**Smr domain-containing protein (TCDM_08559) in Trypanosoma cruzi**

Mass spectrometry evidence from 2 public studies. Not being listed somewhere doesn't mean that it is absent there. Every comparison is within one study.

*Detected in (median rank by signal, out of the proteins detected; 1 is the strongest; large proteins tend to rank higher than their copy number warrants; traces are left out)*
* cultured cells (Trypanosoma cruzi with Rattus norvegicus); no. 910 of 3100 (1 study)
* cultured cells; no. 1600 of 3400 (2 studies, 1500 to 1700)

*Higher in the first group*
* amastigotes vs epimastigotes, in Trypanosoma cruzi Sylvio X10 amastigotes purified from infected H9-C2 cardiomyocyte cultures vs Trypanosoma cruzi Sylvio X10 epimastigotes from axenic culture: 2.1× (n=4)